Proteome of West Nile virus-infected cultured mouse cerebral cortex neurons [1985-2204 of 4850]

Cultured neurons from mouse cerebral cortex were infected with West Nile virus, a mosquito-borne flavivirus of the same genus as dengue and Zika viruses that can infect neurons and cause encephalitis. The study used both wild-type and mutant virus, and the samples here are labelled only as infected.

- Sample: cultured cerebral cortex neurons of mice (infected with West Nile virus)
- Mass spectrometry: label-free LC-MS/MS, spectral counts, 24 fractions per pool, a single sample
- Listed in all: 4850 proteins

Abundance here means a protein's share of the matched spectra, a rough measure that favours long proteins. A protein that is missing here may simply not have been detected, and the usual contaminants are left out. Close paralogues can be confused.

Slk (STE20-like serine/threonine-protein kinase) [O54988]: 0.011%; Cops8 (COP9 signalosome complex subunit 8) [Q8VBV7]: 0.011%; Tom1 (Target of Myb1 membrane trafficking protein) [O88746]: 0.011%; Ncbp2 (Nuclear cap-binding protein subunit 2) [Q9CQ49]: 0.011%; Nherf1 (Na(+)/H(+) exchange regulatory cofactor NHE-RF1) [P70441]: 0.011%; Eif1b/Eif1 (Eukaryotic translation initiation factor 1b) [Q9CXU9]: 0.011%; Cpsf3 (Cleavage and polyadenylation specificity factor subunit 3) [Q9QXK7]: 0.011%; Bcl7a/Bcl7b/Bcl7c (B-cell CLL/lymphoma 7 protein family member A) [Q9CXE2]: 0.011%; Pum3 (Pumilio homolog 3) [Q8BKS9]: 0.011%; Poldip3 (Polymerase delta-interacting protein 3) [Q8BG81]: 0.011%; Gemin5 (Gem-associated protein 5) [Q8BX17]: 0.011%; Rbbp6 (E3 ubiquitin-protein ligase RBBP6) [P97868]: 0.011%; Dctn3 (Dynactin subunit 3) [Q9Z0Y1]: 0.011%; Acss1 (Acetyl-coenzyme A synthetase 2-like, mitochondrial) [Q99NB1]: 0.011%; Apaf1 (Apoptotic protease-activating factor 1) [O88879]: 0.011%; Add3 (Gamma-adducin) [Q9QYB5]: 0.011%; Las1l (Ribosomal biogenesis protein LAS1L) [A2BE28]: 0.011%; Mrpl15 (Large ribosomal subunit protein uL15m) [Q9CPR5]: 0.011%; Plec (Plectin) [Q9QXS1]: 0.011%; Ralgapb (Ral GTPase-activating protein subunit beta) [Q8BQZ4]: 0.011%; Setd3 (Actin-histidine N-methyltransferase) [Q91WC0]: 0.011%; Xrcc6 (X-ray repair cross-complementing protein 6) [P23475]: 0.011%.
Ppp1r8 (Nuclear inhibitor of protein phosphatase 1) [Q8R3G1]: 0.011%; Rpl35a (Large ribosomal subunit protein eL33) [O55142]: 0.011%; Sec63 (Translocation protein SEC63 homolog) [Q8VHE0]: 0.011%; Ubxn1 (UBX domain-containing protein 1) [Q922Y1]: 0.011%; Tsc22d1 (TSC22 domain family protein 1) [P62500]: 0.011%; Abhd12 (Lysophosphatidylserine lipase ABHD12) [Q99LR1]: 0.011%; Celf4 (CUGBP Elav-like family member 4) [Q7TSY6]: 0.011%; Abi1 (Abl interactor 1) [Q8CBW3]: 0.011%; Eif1ax (Eukaryotic translation initiation factor 1A, X-chromosomal) [Q8BMJ3]: 0.011%; Cwc15 (Spliceosome-associated protein CWC15 homolog) [Q9JHS9]: 0.011%; Nrcam (Neuronal cell adhesion molecule) [Q810U4]: 0.011%; Vps28 (Vacuolar protein sorting-associated protein 28 homolog) [Q9D1C8]: 0.011%; Atrn (Attractin) [Q9WU60]: 0.011%; Acadvl (Very long-chain specific acyl-CoA dehydrogenase, mitochondrial) [P50544]: 0.011%; Ndufs6 (NADH dehydrogenase [ubiquinone] iron-sulfur protein 6, mitochondrial) [P52503]: 0.011%; Ranbp6 (Ran-binding protein 6) [Q8BIV3]: 0.011%; Inpp5f (Phosphatidylinositide phosphatase SAC2) [Q8CDA1]: 0.011%; Ppp6r2 (Serine/threonine-protein phosphatase 6 regulatory subunit 2) [Q8R3Q2]: 0.011%; Psph (Phosphoserine phosphatase) [Q99LS3]: 0.011%; Lbr (Delta(14)-sterol reductase LBR) [Q3U9G9]: 0.011%; Shank2 (SH3 and multiple ankyrin repeat domains protein 2) [Q80Z38]: 0.011%; Man2c1 (Alpha-mannosidase 2C1) [Q91W89]: 0.011%.
Washc5 (WASH complex subunit 5) [Q8C2E7]: 0.011%; Nr2f1 (COUP transcription factor 1) [Q60632]: 0.011%; Mtx2 (Metaxin-2) [O88441]: 0.011%; Tfip11 (Tuftelin-interacting protein 11) [Q9ERA6]: 0.011%; Eefsec (Selenocysteine-specific elongation factor) [Q9JHW4]: 0.011%; Ankmy2 (Ankyrin repeat and MYND domain-containing protein 2) [Q3TPE9]: 0.011%; Tra2a (Transformer-2 protein homolog alpha) [Q6PFR5]: 0.011%; Ssbp1 (Single-stranded DNA-binding protein, mitochondrial) [Q9CYR0]: 0.011%; Phf24 (PHD finger protein 24) [Q80TL4]: 0.011%; Bag1 (BAG family molecular chaperone regulator 1) [Q60739]: 0.011%; Fam169a (Soluble lamin-associated protein of 75 kDa) [Q5XG69]: 0.011%; Ndrg3 (Protein NDRG3) [Q9QYF9]: 0.011%; Mrps7 (Small ribosomal subunit protein uS7m) [Q80X85]: 0.011%; Dzip3 (E3 ubiquitin-protein ligase DZIP3) [Q7TPV2]: 0.011%; Armc1 (Armadillo repeat-containing protein 1) [Q9D7A8]: 0.011%; Cnot2 (CCR4-NOT transcription complex subunit 2) [Q8C5L3]: 0.011%; Tanc2 (Protein TANC2) [A2A690]: 0.011%; Ints4 (Integrator complex subunit 4) [Q8CIM8]: 0.011%; Pom121 (Nuclear envelope pore membrane protein POM 121) [Q8K3Z9]: 0.011%; Pwp1 (Periodic tryptophan protein 1 homolog) [Q99LL5]: 0.011%; Otud6b (Deubiquitinase OTUD6B) [Q8K2H2]: 0.011%; Abcf3 (ATP-binding cassette sub-family F member 3) [Q8K268]: 0.011%.
Pqbp1 (Polyglutamine-binding protein 1) [Q91VJ5]: 0.011%; Ppp6c (Serine/threonine-protein phosphatase 6 catalytic subunit) [Q9CQR6]: 0.011%; Nufip2 (FMR1-interacting protein NUFIP2) [Q5F2E7]: 0.011%; Egfr (Epidermal growth factor receptor) [Q01279]: 0.011%; Spr (Sepiapterin reductase) [Q64105]: 0.011%; Brd4 (Bromodomain-containing protein 4) [Q9ESU6]: 0.011%; Lyar (Cell growth-regulating nucleolar protein) [Q08288]: 0.011%; Mat2b (Methionine adenosyltransferase 2 subunit beta) [Q99LB6]: 0.011%; Atg2b (Autophagy-related protein 2 homolog B) [Q80XK6]: 0.011%; Mcmbp (Mini-chromosome maintenance complex-binding protein) [Q8R3C0]: 0.011%; Pcyt1a (Choline-phosphate cytidylyltransferase A) [P49586]: 0.011%; Dcaf7 (DDB1- and CUL4-associated factor 7) [P61963]: 0.011%; Hsdl1 (Inactive hydroxysteroid dehydrogenase-like protein 1) [Q8BTX9]: 0.011%; Thumpd3 (tRNA (guanine(6)-N(2))-methyltransferase THUMP3) [P97770]: 0.011%; Dgke (Diacylglycerol kinase epsilon) [Q9R1C6]: 0.011%; Cstf3 (Cleavage stimulation factor subunit 3) [Q99LI7]: 0.011%; Map2k2 (Dual specificity mitogen-activated protein kinase kinase 2) [Q63932]: 0.011%; Atp6v1g1 (V-type proton ATPase subunit G 1) [Q9CR51]: 0.011%; Mapk3 (Mitogen-activated protein kinase 3) [Q63844]: 0.011%; Arfgap2 (ADP-ribosylation factor GTPase-activating protein 2) [Q99K28]: 0.011%; Psmd8 (26S proteasome non-ATPase regulatory subunit 8) [Q9CX56]: 0.011%; Hpf1 (Histone PARylation factor 1) [Q8CFE2]: 0.011%.
Osbpl11 (Oxysterol-binding protein-related protein 11) [Q8CI95]: 0.011%; Sod2 (Superoxide dismutase [Mn], mitochondrial) [P09671]: 0.011%; Thoc1 (THO complex subunit 1) [Q8R3N6]: 0.011%; Pdxk (Pyridoxal kinase) [Q8K183]: 0.011%; Cmip (C-Maf-inducing protein) [Q9D486]: 0.011%; Chmp4b (Charged multivesicular body protein 4b) [Q9D8B3]: 0.011%; Ubxn6 (UBX domain-containing protein 6) [Q99PL6]: 0.011%; Osgep (tRNA N6-adenosine threonylcarbamoyltransferase) [Q8BWU5]: 0.011%; Cfl2 (Cofilin-2) [P45591]: 0.011%; Nucb2 (Nucleobindin-2) [P81117]: 0.011%; Tubg1/Tubg2 (Tubulin gamma-1 chain) [P83887]: 0.011%; Ppip5k2 (Inositol hexakisphosphate and diphosphoinositol-pentakisphosphate kinase 2) [Q6ZQB6]: 0.011%; Ppa2 (Inorganic pyrophosphatase 2, mitochondrial) [Q91VM9]: 0.011%; Osbpl2 (Oxysterol-binding protein-related protein 2) [Q8BX94]: 0.011%; Tdrd3 (Tudor domain-containing protein 3) [Q91W18]: 0.011%; Slmap (Sarcolemmal membrane-associated protein) [Q3URD3]: 0.011%; Chmp7 (Charged multivesicular body protein 7) [Q8R1T1]: 0.01%; Ado (2-aminoethanethiol dioxygenase) [Q6PDY2]: 0.01%; Pelo (Protein pelota homolog) [Q80X73]: 0.01%; Mios (GATOR2 complex protein MIOS) [Q8VE19]: 0.01%; Tbce (Tubulin-specific chaperone E) [Q8CIV8]: 0.01%; Fbll1 (RNA 2'-O-methyltransferase FBLL1) [Q80WS3]: 0.01%.
Fnta (Protein farnesyltransferase/geranylgeranyltransferase type-1 subunit alpha) [Q61239]: 0.01%; Gprasp1 (G-protein coupled receptor-associated sorting protein 1) [Q5U4C1]: 0.01%; Ubr1 (E3 ubiquitin-protein ligase UBR1) [O70481]: 0.01%; Seh1l (Nucleoporin SEH1) [Q8R2U0]: 0.01%; Wdr33 (pre-mRNA 3' end processing protein WDR33) [Q8K4P0]: 0.01%; Ptges2 (Prostaglandin E synthase 2) [Q8BWM0]: 0.01%; Ago2 (Protein argonaute-2) [Q8CJG0]: 0.01%; Kdm4a (Lysine-specific demethylase 4A) [Q8BW72]: 0.01%; Snx3 (Sorting nexin-3) [O70492]: 0.01%; Aip (AH receptor-interacting protein) [O08915]: 0.01%; Ephb2 (Ephrin type-B receptor 2) [P54763]: 0.01%; Ube2m (NEDD8-conjugating enzyme Ubc12) [P61082]: 0.01%; Iws1 (Protein IWS1 homolog) [Q8C1D8]: 0.01%; Idi1 (Isopentenyl-diphosphate Delta-isomerase 1) [P58044]: 0.01%; Gtf2b (Transcription initiation factor IIB) [P62915]: 0.01%; Macrod2 (ADP-ribose glycohydrolase MACROD2) [Q3UYG8]: 0.01%; Tsfm (Elongation factor Ts, mitochondrial) [Q9CZR8]: 0.01%; Mast1 (Microtubule-associated serine/threonine-protein kinase 1) [Q9R1L5]: 0.01%; Rabggta (Geranylgeranyl transferase type-2 subunit alpha) [Q9JHK4]: 0.01%; Exog (Nuclease EXOG, mitochondrial) [Q8C163]: 0.01%; Dnajc10 (DnaJ homolog subfamily C member 10) [Q9DC23]: 0.01%; Akap1 (A-kinase anchor protein 1, mitochondrial) [O08715]: 0.01%.
Gabbr1 (Gamma-aminobutyric acid type B receptor subunit 1) [Q9WV18]: 0.01%; Atp5mf (ATP synthase F(0) complex subunit f, mitochondrial) [P56135]: 0.01%; Gnl3l (Guanine nucleotide-binding protein-like 3-like protein) [Q6PGG6]: 0.01%; Nsd3 (Histone-lysine N-methyltransferase NSD3) [Q6P2L6]: 0.01%; Zw10 (Centromere/kinetochore protein zw10 homolog) [O54692]: 0.01%; Nsg1 (Neuronal vesicle trafficking-associated protein 1) [Q62092]: 0.01%; Pde2a (cGMP-dependent 3',5'-cyclic phosphodiesterase) [Q922S4]: 0.01%; Impdh1 (Inosine-5'-monophosphate dehydrogenase 1) [P50096]: 0.01%; Enc1 (Ectoderm-neural cortex protein 1) [O35709]: 0.01%; Stx8 (Syntaxin-8) [O88983]: 0.01%; Gid8 (Glucose-induced degradation protein 8 homolog) [Q9D7M1]: 0.01%; Rbm5 (RNA-binding protein 5) [Q91YE7]: 0.01%; Tdg (G/T mismatch-specific thymine DNA glycosylase) [P56581]: 0.01%; Rabgef1 (Rab5 GDP/GTP exchange factor) [Q9JM13]: 0.01%; Pgp (Glycerol-3-phosphate phosphatase) [Q8CHP8]: 0.01%; Osbpl6 (Oxysterol-binding protein-related protein 6) [Q8BXR9]: 0.01%; Prpsap1 (Phosphoribosyl pyrophosphate synthase-associated protein 1) [Q9D0M1]: 0.01%; Iqgap2 (Ras GTPase-activating-like protein IQGAP2) [Q3UQ44]: 0.01%; Myt1l (Myelin transcription factor 1-like protein) [P97500]: 0.01%; Gtf2f1 (General transcription factor IIF subunit 1) [Q3THK3]: 0.01%; Vps16 (Vacuolar protein sorting-associated protein 16 homolog) [Q920Q4]: 0.01%; Polr2d (DNA-directed RNA polymerase II subunit RPB4) [Q9D7M8]: 0.01%.
Nudcd2 (NudC domain-containing protein 2) [Q9CQ48]: 0.01%; Nt5c2 (Cytosolic purine 5'-nucleotidase) [Q3V1L4]: 0.01%; Cnot3 (CCR4-NOT transcription complex subunit 3) [Q8K0V4]: 0.01%; Vsnl1 (Visinin-like protein 1) [P62761]: 0.01%; Nhlrc2 (NHL repeat-containing protein 2) [Q8BZW8]: 0.01%; Nenf (Neudesin) [Q9CQ45]: 0.01%; Bsn (Protein bassoon) [O88737]: 0.01%; Dock11 (Dedicator of cytokinesis protein 11) [A2AF47]: 0.01%; Nav3 (Neuron navigator 3) [Q80TN7]: 0.01%; Mpi (Mannose-6-phosphate isomerase) [Q924M7]: 0.01%; Amfr (E3 ubiquitin-protein ligase AMFR) [Q9R049]: 0.01%; Ndufs7 (NADH dehydrogenase [ubiquinone] iron-sulfur protein 7, mitochondrial) [Q9DC70]: 0.01%; Anapc4 (Anaphase-promoting complex subunit 4) [Q91W96]: 0.01%; Cyb5a (Cytochrome b5) [P56395]: 0.01%; Ap3b1 (AP-3 complex subunit beta-1) [Q9Z1T1]: 0.01%; Acp1 (Low molecular weight phosphotyrosine protein phosphatase) [Q9D358]: 0.01%; Pck2 (Phosphoenolpyruvate carboxykinase [GTP], mitochondrial) [Q8BH04]: 0.01%; Rbm15b (Putative RNA-binding protein 15B) [Q6PHZ5]: 0.01%; Naxe (NAD(P)H-hydrate epimerase) [Q8K4Z3]: 0.01%; Nosip (Nitric oxide synthase-interacting protein) [Q9D6T0]: 0.01%; Tmsb10 (Thymosin beta-10) [Q6ZWY8]: 0.01%; Nipsnap3b (Protein NipSnap homolog 3B) [Q9CQE1]: 0.01%.
Zc3h11a (Zinc finger CCCH domain-containing protein 11A) [Q6NZF1]: 0.01%; H2bu2/H2bc26 (H2B.U histone 2) [Q9D2U9]: 0.01%; Scarb2 (Lysosome membrane protein 2) [O35114]: 0.01%; Mrps30 (Large ribosomal subunit protein mL65) [Q9D0G0]: 0.01%; Rpl36 (Large ribosomal subunit protein eL36) [P47964]: 0.01%; Thnsl1 (Threonine synthase-like 1) [Q8BH55]: 0.0099%; Celsr3 (Cadherin EGF LAG seven-pass G-type receptor 3) [Q91ZI0]: 0.0099%; Arfgef2 (Brefeldin A-inhibited guanine nucleotide-exchange protein 2) [A2A5R2]: 0.0099%; Kcmf1 (E3 ubiquitin-protein ligase KCMF1) [Q80UY2]: 0.0099%; Pycr3 (Pyrroline-5-carboxylate reductase 3) [Q9DCC4]: 0.0099%; Prpf40b (Pre-mRNA-processing factor 40 homolog B) [Q80W14]: 0.0099%; Cog1 (Conserved oligomeric Golgi complex subunit 1) [Q9Z160]: 0.0099%; Mrpl12 (Large ribosomal subunit protein bL12m) [Q9DB15]: 0.0099%; Abcb7 (Iron-sulfur clusters transporter ABCB7, mitochondrial) [Q61102]: 0.0099%; Emc8 (ER membrane protein complex subunit 8) [O70378]: 0.0099%; Bcl11a (BCL11 transcription factor A) [Q9QYE3]: 0.0099%; Bcl9 (B-cell CLL/lymphoma 9 protein) [Q9D219]: 0.0099%; Nelfb (Negative elongation factor B) [Q8C4Y3]: 0.0099%; Stam2 (Signal transducing adapter molecule 2) [O88811]: 0.0099%; Lima1 (LIM domain and actin-binding protein 1) [Q9ERG0]: 0.0099%; Carm1 (Histone-arginine methyltransferase CARM1) [Q9WVG6]: 0.0099%; Pgm2 (Phosphopentomutase) [Q7TSV4]: 0.0099%.
Ttl (Tubulin--tyrosine ligase) [P38585]: 0.0099%; Tut7 (Terminal uridylyltransferase 7) [Q5BLK4]: 0.0099%; Atg16l1 (Autophagy-related protein 16-1) [Q8C0J2]: 0.0099%; Akap5 (A-kinase anchor protein 5) [D3YVF0]: 0.0099%; Ctr9 (RNA polymerase-associated protein CTR9 homolog) [Q62018]: 0.0099%; Tmx4 (Thioredoxin-related transmembrane protein 4) [Q8C0L0]: 0.0099%; Atg7 (Ubiquitin-like modifier-activating enzyme ATG7) [Q9D906]: 0.0099%; Osbpl9 (Oxysterol-binding protein-related protein 9) [A2A8Z1]: 0.0099%; Stt3a (Dolichyl-diphosphooligosaccharide--protein glycosyltransferase subunit STT3A) [P46978]: 0.0099%; Pikfyve (1-phosphatidylinositol 3-phosphate 5-kinase) [Q9Z1T6]: 0.0099%; Ppp2r1b (Serine/threonine-protein phosphatase 2A 65 kDa regulatory subunit A beta isoform) [Q7TNP2]: 0.0099%; Gcat (2-amino-3-ketobutyrate coenzyme A ligase, mitochondrial) [O88986]: 0.0099%; Snx15 (Sorting nexin-15) [Q91WE1]: 0.0099%; Vps8 (Vacuolar protein sorting-associated protein 8 homolog) [Q0P5W1]: 0.0099%; Rbbp5 (Retinoblastoma-binding protein 5) [Q8BX09]: 0.0099%; Xrn1 (5'-3' exoribonuclease 1) [P97789]: 0.0099%; Arnt2 (Aryl hydrocarbon receptor nuclear translocator 2) [Q61324]: 0.0099%; Zyg11b (Protein zyg-11 homolog B) [Q3UFS0]: 0.0099%; Aftph (Aftiphilin) [Q80WT5]: 0.0099%; Coro2b (Coronin-2B) [Q8BH44]: 0.0099%; Rbm8a (RNA-binding protein 8A) [Q9CWZ3]: 0.0099%; Epha4 (Ephrin type-A receptor 4) [Q03137]: 0.0099%.